Title: Drosophila melanogaster CSN5 COP9 signalosome complex subunit 5 [Q9XZ58]

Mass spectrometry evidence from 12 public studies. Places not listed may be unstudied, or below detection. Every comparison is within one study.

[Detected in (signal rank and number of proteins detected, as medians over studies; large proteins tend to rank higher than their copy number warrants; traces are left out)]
testis  #630 of 5700 (1 study)
embryo  #620 of 1600 (1 study)
midgut  #870 of 2400 (1 study)
S2R+ cells  #1300 of 4200 (1 study)
S2 cells (Drosophila melanogaster with Cricket paralysis virus)  #860 of 1400 (1 study)
S2 cells  #870 of 1400 (1 study)
head  #2100 of 5300 (3 studies, 2000 to 3200)
prepupa  #2500 of 6900 (1 study)
larva  #2500 of 5100 (2 studies, 1600 to 3400)

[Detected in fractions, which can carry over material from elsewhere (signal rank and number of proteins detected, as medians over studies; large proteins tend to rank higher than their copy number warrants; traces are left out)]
L2-4 cells, cytoplasm  #700 of 3300 (1 study)
L2-4 cells, membranes  #890 of 3900 (1 study)
L2-4 cells, soluble nuclear extract  #1000 of 3800 (1 study)

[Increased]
dissected guts of adult male Drosophila melanogaster; P. entomophila infection (6 h) vs uninfected: 2.5-fold (n=5)
dissected guts of adult male Drosophila melanogaster; P. entomophila infection (16 h) vs uninfected: 4.4-fold (n=5)